Zymosterol

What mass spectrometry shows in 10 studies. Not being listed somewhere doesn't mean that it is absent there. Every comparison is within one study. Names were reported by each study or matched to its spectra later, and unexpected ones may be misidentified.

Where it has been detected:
- blood plasma (Homo sapiens): 2 studies
- cultured cells (Auxenochlorella protothecoides): 1 study
- PC-3 cells (Homo sapiens): 1 study
- breast milk (Homo sapiens): 1 study
- HEK293 cells (Homo sapiens): 1 study
- blood plasma (Mus musculus): 1 study
- bone marrow-derived macrophages (Mus musculus): 1 study
- cecal contents (Mus musculus with Clostridium sporogenes): 1 study
- feces (Mus musculus with Clostridium sporogenes): 1 study
- blood serum (Mus musculus): 1 study
- urine (Mus musculus): 1 study

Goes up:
- high cholesterol/high fat diet vs normal diet, both Ldlr knockout, in thioglycollate-elicited peritoneal macrophages of male mice: 8.8× (n=9)
- Ldlr knockout vs wild type, both on high cholesterol/high fat diet, in thioglycollate-elicited peritoneal macrophages of male mice: 15× (n=9)